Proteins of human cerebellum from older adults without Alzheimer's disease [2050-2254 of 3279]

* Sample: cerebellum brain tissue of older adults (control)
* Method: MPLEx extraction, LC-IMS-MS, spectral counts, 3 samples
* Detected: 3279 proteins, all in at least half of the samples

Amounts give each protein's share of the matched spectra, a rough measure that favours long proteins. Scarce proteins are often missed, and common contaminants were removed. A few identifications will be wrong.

| gene | name | amount (ppm) | found in |
| --- | --- | --- | --- |
| PMP2 | Myelin P2 protein | 85 | 3/3 |
| SRP54 | Signal recognition particle subunit SRP54 | 85 | 3/3 |
| LRRC59 | Leucine-rich repeat-containing protein 59 | 85 | 3/3 |
| EFR3B | Protein EFR3 homolog B | 85 | 3/3 |
| CACNB4 | Voltage-dependent L-type calcium channel subunit beta-4 | 85 | 3/3 |
| BCAM | Basal cell adhesion molecule | 85 | 3/3 |
| CCS | Copper chaperone for superoxide dismutase | 85 | 3/3 |
| CORO2A | Coronin-2A | 85 | 3/3 |
| PHAF1 | Phagosome assembly factor 1 | 85 | 3/3 |
| ZFR | Zinc finger RNA-binding protein | 85 | 3/3 |
| MTHFD1L | Monofunctional C1-tetrahydrofolate synthase, mitochondrial | 85 | 3/3 |
| DYNLRB1 | Dynein light chain roadblock-type 1 | 85 | 3/3 |
| RPL21 | Large ribosomal subunit protein eL21 | 85 | 3/3 |
| OXSR1 | Serine/threonine-protein kinase OSR1 | 85 | 3/3 |
| EIF5 | Eukaryotic translation initiation factor 5 | 85 | 3/3 |
| PCK2 | Phosphoenolpyruvate carboxykinase [GTP], mitochondrial | 85 | 3/3 |
| LSM7 | U6 snRNA-associated Sm-like protein LSm7 | 85 | 3/3 |
| MBOAT7 | Membrane-bound acylglycerophosphatidylinositol O-acyltransferase MBOAT7 | 85 | 3/3 |
| POLR2I | DNA-directed RNA polymerase II subunit RPB9 | 85 | 3/3 |
| CDIPT | CDP-diacylglycerol--inositol 3-phosphatidyltransferase | 85 | 3/3 |
| TRA2A | Transformer-2 protein homolog alpha | 85 | 3/3 |
| SCN2B | Sodium channel regulatory subunit beta-2 | 85 | 3/3 |
| NEDD8 | Ubiquitin-like protein NEDD8 | 85 | 3/3 |
| ARMC8 | Armadillo repeat-containing protein 8 | 85 | 3/3 |
| RAP2B | Ras-related protein Rap-2b | 85 | 3/3 |
| HMGN3 | High mobility group nucleosome-binding domain-containing protein 3 | 85 | 3/3 |
| SAR1B | Small COPII coat GTPase SAR1B | 85 | 3/3 |
| RPS11 | Small ribosomal subunit protein uS17 | 85 | 3/3 |
| RPL30 | Large ribosomal subunit protein eL30 | 85 | 3/3 |
| STX7 | Syntaxin-7 | 85 | 3/3 |
| COPS7A | COP9 signalosome complex subunit 7a | 85 | 3/3 |
| NUDT3 | Diphosphoinositol polyphosphate phosphohydrolase 1 | 85 | 3/3 |
| IQGAP1 | Ras GTPase-activating-like protein IQGAP1 | 85 | 3/3 |
| ACSL1 | Long-chain-fatty-acid--CoA ligase 1 | 85 | 3/3 |
| PFDN1 | Prefoldin subunit 1 | 85 | 3/3 |
| CNBP | CCHC-type zinc finger nucleic acid binding protein | 85 | 3/3 |
| NDUFA2 | NADH dehydrogenase [ubiquinone] 1 alpha subcomplex subunit 2 | 85 | 3/3 |
| NOL3 | Nucleolar protein 3 | 85 | 3/3 |
| TMED10 | Transmembrane emp24 domain-containing protein 10 | 85 | 3/3 |
| SLC6A17 | Sodium-dependent neutral amino acid transporter SLC6A17 | 85 | 3/3 |
| FSD1 | Fibronectin type III and SPRY domain-containing protein 1 | 85 | 3/3 |
| MYADM | Myeloid-associated differentiation marker | 85 | 3/3 |
| NT5C2 | Cytosolic purine 5'-nucleotidase | 85 | 3/3 |
| USMG5_HUMAN | Up-regulated during skeletal muscle growth protein 5 | 85 | 3/3 |
| ARL6IP1 | ADP-ribosylation factor-like protein 6-interacting protein 1 | 85 | 3/3 |
| UBE4A | Ubiquitin conjugation factor E4 A | 85 | 3/3 |
| HDHD3 | Haloacid dehalogenase-like hydrolase domain-containing protein 3 | 85 | 3/3 |
| ERH | Enhancer of rudimentary homolog | 85 | 3/3 |
| COQ8A | Atypical kinase COQ8A, mitochondrial | 85 | 3/3 |
| RAB6A | Ras-related protein Rab-6A | 84 | 3/3 |
| USP47 | Ubiquitin carboxyl-terminal hydrolase 47 | 84 | 3/3 |
| CUL1 | Cullin-1 | 84 | 3/3 |
| ARHGAP35 | Rho GTPase-activating protein 35 | 84 | 3/3 |
| SNRPD3 | Small nuclear ribonucleoprotein Sm D3 | 84 | 3/3 |
| ATXN2L | Ataxin-2-like protein | 84 | 3/3 |
| KNG1 | Kininogen-1 | 84 | 3/3 |
| FN3K | Fructosamine-3-kinase | 84 | 3/3 |
| SUN2 | SUN domain-containing protein 2 | 84 | 3/3 |
| SLIRP | SRA stem-loop-interacting RNA-binding protein, mitochondrial | 84 | 3/3 |
| HDHD5 | Haloacid dehalogenase-like hydrolase domain-containing 5 | 84 | 3/3 |
| COX7C | Cytochrome c oxidase subunit 7C, mitochondrial | 84 | 3/3 |
| MPST | 3-mercaptopyruvate sulfurtransferase | 84 | 3/3 |
| CBR3 | Carbonyl reductase [NADPH] 3 | 84 | 3/3 |
| MCCC1 | Methylcrotonoyl-CoA carboxylase subunit alpha, mitochondrial | 84 | 3/3 |
| RBM10 | RNA-binding protein 10 | 84 | 3/3 |
| XPOT | Exportin-T | 84 | 3/3 |
| SNRPD1 | Small nuclear ribonucleoprotein Sm D1 | 84 | 3/3 |
| RPL19 | Large ribosomal subunit protein eL19 | 84 | 3/3 |
| RPL24 | Large ribosomal subunit protein eL24 | 84 | 3/3 |
| GNG7 | Guanine nucleotide-binding protein G(I)/G(S)/G(O) subunit gamma-7 | 84 | 3/3 |
| PPP1R1B | Protein phosphatase 1 regulatory subunit 1B | 84 | 3/3 |
| MAP7D1 | MAP7 domain-containing protein 1 | 84 | 3/3 |
| ACP1 | Low molecular weight phosphotyrosine protein phosphatase | 84 | 3/3 |
| TMX4 | Thioredoxin-related transmembrane protein 4 | 84 | 3/3 |
| LCMT1 | Leucine carboxyl methyltransferase 1 | 84 | 3/3 |
| TMEM43 | Transmembrane protein 43 | 84 | 3/3 |
| STAG2 | Cohesin subunit SA-2 | 84 | 3/3 |
| ARFGEF2 | Brefeldin A-inhibited guanine nucleotide-exchange protein 2 | 84 | 3/3 |
| BCAS1 | Breast carcinoma-amplified sequence 1 | 84 | 3/3 |
| CLIP1 | CAP-Gly domain-containing linker protein 1 | 84 | 2/3 |
| MT-ND1 | NADH-ubiquinone oxidoreductase chain 1 | 84 | 3/3 |
| PAIRB_HUMAN | Plasminogen activator inhibitor 1 RNA-binding protein | 84 | 3/3 |
| UBQLN2 | Ubiquilin-2 | 84 | 3/3 |
| AGO2 | Protein argonaute-2 | 84 | 3/3 |
| SRC | Proto-oncogene tyrosine-protein kinase Src | 83 | 2/3 |
| HDLBP | Vigilin | 77 | 3/3 |
| PCBD1 | Pterin-4-alpha-carbinolamine dehydratase | 77 | 3/3 |
| DCTN3 | Dynactin subunit 3 | 77 | 3/3 |
| APBB1 | Amyloid beta precursor protein binding family B member 1 | 77 | 3/3 |
| GAPDHS | Glyceraldehyde-3-phosphate dehydrogenase, testis-specific | 76 | 2/3 |
| KCNA2 | Potassium voltage-gated channel subfamily A member 2 | 76 | 2/3 |
| PLCG1 | 1-phosphatidylinositol 4,5-bisphosphate phosphodiesterase gamma-1 | 76 | 3/3 |
| RPL35 | Large ribosomal subunit protein uL29 | 76 | 3/3 |
| TSC2 | Tuberin | 76 | 3/3 |
| PMPCB | Mitochondrial-processing peptidase subunit beta | 76 | 3/3 |
| PXK | PX domain-containing protein kinase-like protein | 76 | 3/3 |
| RALGAPB | Ral GTPase-activating protein subunit beta | 76 | 3/3 |
| ENAH | Protein enabled homolog | 76 | 3/3 |
| PHPT1 | 14 kDa phosphohistidine phosphatase | 76 | 3/3 |
| NECTIN1 | Nectin-1 | 76 | 3/3 |
| ANP32B | Acidic leucine-rich nuclear phosphoprotein 32 family member B | 76 | 2/3 |
| HN1_HUMAN | Hematological and neurological expressed 1 protein | 76 | 3/3 |
| ZZEF1 | Zinc finger ZZ-type and EF-hand domain-containing protein 1 | 76 | 3/3 |
| DFFA | DNA fragmentation factor subunit alpha | 76 | 3/3 |
| MAP1LC3A | Microtubule-associated protein 1 light chain 3 alpha | 76 | 3/3 |
| NTRK2 | BDNF/NT-3 growth factors receptor | 76 | 3/3 |
| PRR36 | Proline-rich protein 36 | 76 | 3/3 |
| NARS2 | Asparaginyl-tRNA synthetase | 76 | 3/3 |
| USP46 | Ubiquitin carboxyl-terminal hydrolase 46 | 76 | 3/3 |
| VPS50 | Syndetin | 76 | 3/3 |
| ARL8A | ADP-ribosylation factor-like protein 8A | 76 | 2/3 |
| NLN | Neurolysin, mitochondrial | 76 | 3/3 |
| POLR2C | DNA-directed RNA polymerase II subunit RPB3 | 76 | 3/3 |
| NACA | Nascent polypeptide-associated complex subunit alpha, muscle-specific form | 76 | 3/3 |
| NDUFB3 | NADH dehydrogenase [ubiquinone] 1 beta subcomplex subunit 3 | 76 | 3/3 |
| AGAP3 | Arf-GAP with GTPase, ANK repeat and PH domain-containing protein 3 | 76 | 3/3 |
| MYG1 | MYG1 exonuclease | 76 | 3/3 |
| EIF5B | Eukaryotic translation initiation factor 5B | 76 | 3/3 |
| GAK | Cyclin-G-associated kinase | 76 | 3/3 |
| FIBP | Acidic fibroblast growth factor intracellular-binding protein | 76 | 3/3 |
| CD44 | CD44 antigen | 76 | 3/3 |
| RAB4B | Ras-related protein Rab-4B | 76 | 3/3 |
| DDRGK1 | DDRGK domain-containing protein 1 | 76 | 3/3 |
| ACY1 | Aminoacylase-1 | 76 | 3/3 |
| PGM5 | Phosphoglucomutase-like protein 5 | 76 | 3/3 |
| DPY30 | Protein dpy-30 homolog | 76 | 3/3 |
| LAMTOR5 | Ragulator complex protein LAMTOR5 | 76 | 3/3 |
| LAMTOR3 | Ragulator complex protein LAMTOR3 | 76 | 3/3 |
| FAH | Fumarylacetoacetase | 76 | 3/3 |
| VAMP1 | Vesicle-associated membrane protein 1 | 76 | 3/3 |
| DYNLT3 | Dynein light chain Tctex-type 3 | 76 | 3/3 |
| MVD | Diphosphomevalonate decarboxylase | 76 | 3/3 |
| COX7R_HUMAN | Cytochrome c oxidase subunit 7A-related protein, mitochondrial | 76 | 3/3 |
| PEF1 | Peflin | 76 | 3/3 |
| SEPTIN10 | Septin-10 | 76 | 3/3 |
| MRRP1_HUMAN | Mitochondrial ribonuclease P protein 1 | 76 | 3/3 |
| RBBP7 | Histone-binding protein RBBP7 | 76 | 3/3 |
| IST1 | IST1 homolog | 76 | 3/3 |
| ITGB1 | Integrin beta-1 | 76 | 3/3 |
| DRAP1 | Dr1-associated corepressor | 76 | 3/3 |
| USP11 | Ubiquitin carboxyl-terminal hydrolase 11 | 76 | 3/3 |
| DGKE | Diacylglycerol kinase epsilon | 76 | 3/3 |
| BCKDK | Branched-chain alpha-ketoacid dehydrogenase kinase | 76 | 3/3 |
| ATCAY | Caytaxin | 76 | 3/3 |
| VPS16 | Vacuolar protein sorting-associated protein 16 homolog | 76 | 3/3 |
| TTC1 | Tetratricopeptide repeat protein 1 | 76 | 3/3 |
| CRTAC1 | Cartilage acidic protein 1 | 76 | 3/3 |
| RAP1B | Ras-related protein Rap-1b | 76 | 3/3 |
| SPHKAP | A-kinase anchor protein SPHKAP | 76 | 3/3 |
| ISYNA1 | Inositol-3-phosphate synthase 1 | 76 | 3/3 |
| RDH11 | Retinol dehydrogenase 11 | 76 | 3/3 |
| SIRT5 | NAD-dependent protein deacylase sirtuin-5, mitochondrial | 76 | 3/3 |
| EIF3D | Eukaryotic translation initiation factor 3 subunit D | 76 | 3/3 |
| CACNG2 | Voltage-dependent calcium channel gamma-2 subunit | 76 | 3/3 |
| NID1 | Nidogen-1 | 75 | 3/3 |
| TIMM50 | Mitochondrial import inner membrane translocase subunit TIM50 | 75 | 3/3 |
| SETD7 | Histone-lysine N-methyltransferase SETD7 | 75 | 3/3 |
| NCLN | BOS complex subunit NCLN | 75 | 3/3 |
| PFDN2 | Prefoldin subunit 2 | 75 | 3/3 |
| TACO1 | Translational activator of cytochrome c oxidase 1 | 75 | 3/3 |
| PDE12 | 2',5'-phosphodiesterase 12 | 75 | 3/3 |
| SMU1 | WD40 repeat-containing protein SMU1 | 75 | 3/3 |
| GDPD1 | Lysophospholipase D GDPD1 | 75 | 3/3 |
| RBM12B | RNA-binding protein 12B | 75 | 3/3 |
| PHF5A | PHD finger-like domain-containing protein 5A | 75 | 3/3 |
| DIABLO | Diablo IAP-binding mitochondrial protein | 75 | 3/3 |
| EIF3E | Eukaryotic translation initiation factor 3 subunit E | 75 | 3/3 |
| GMPPB | Mannose-1-phosphate guanylyltransferase catalytic subunit beta | 75 | 3/3 |
| FDPS | Farnesyl pyrophosphate synthase | 75 | 3/3 |
| RBM12 | RNA-binding protein 12 | 75 | 3/3 |
| ATP5MF | ATP synthase F(0) complex subunit f, mitochondrial | 75 | 3/3 |
| HSBP1 | Heat shock factor-binding protein 1 | 75 | 3/3 |
| UBE3C | Ubiquitin-protein ligase E3C | 75 | 3/3 |
| GCSH | Glycine cleavage system H protein, mitochondrial | 75 | 3/3 |
| SLC2A14/SLC2A3 | Solute carrier family 2, facilitated glucose transporter member 14 | 75 | 3/3 |
| AK2 | Adenylate kinase 2, mitochondrial | 75 | 3/3 |
| NUDCD3 | NudC domain-containing protein 3 | 75 | 3/3 |
| MTSS1 | Protein MTSS 1 | 75 | 3/3 |
| AP2S1 | AP-2 complex subunit sigma | 75 | 3/3 |
| GNB4 | Guanine nucleotide-binding protein subunit beta-4 | 75 | 3/3 |
| ATP6V0C | V-type proton ATPase 16 kDa proteolipid subunit c | 75 | 3/3 |
| PMPCA | Mitochondrial-processing peptidase subunit alpha | 75 | 3/3 |
| S100A16 | Protein S100-A16 | 75 | 3/3 |
| SEMA4D | Semaphorin-4D | 75 | 3/3 |
| ETHE1 | Persulfide dioxygenase ETHE1, mitochondrial | 75 | 3/3 |
| PLA2G6 | 85/88 kDa calcium-independent phospholipase A2 | 75 | 3/3 |
| U2SURP | U2 snRNP-associated SURP motif-containing protein | 75 | 3/3 |
| GABRA1 | Gamma-aminobutyric acid receptor subunit alpha-1 | 75 | 3/3 |
| RPS20 | Small ribosomal subunit protein uS10 | 75 | 3/3 |
| RPL13A | Large ribosomal subunit protein uL13 | 75 | 3/3 |
| NF1 | Neurofibromin | 75 | 3/3 |
| PPP1R21 | Protein phosphatase 1 regulatory subunit 21 | 75 | 3/3 |
| NECAP1 | Adaptin ear-binding coat-associated protein 1 | 75 | 3/3 |
| PSME1 | Proteasome activator complex subunit 1 | 75 | 3/3 |
| TNPO3 | Transportin-3 | 75 | 3/3 |
| TRAPPC3 | Trafficking protein particle complex subunit 3 | 75 | 3/3 |
| C11orf68 | UPF0696 protein C11orf68 | 75 | 3/3 |
| STIM1 | Stromal interaction molecule 1 | 75 | 3/3 |
| RAB3C | Ras-related protein Rab-3C | 75 | 3/3 |
| GYS1 | Glycogen [starch] synthase, muscle | 75 | 3/3 |
| STK24/STK25 | Serine/threonine-protein kinase 24 | 75 | 3/3 |
| CHID1 | Chitinase domain-containing protein 1 | 75 | 3/3 |
| FAM120A | Constitutive coactivator of PPAR-gamma-like protein 1 | 75 | 3/3 |
| STX16 | Syntaxin-16 | 75 | 3/3 |
| ARMT1 | Damage-control phosphatase ARMT1 | 75 | 3/3 |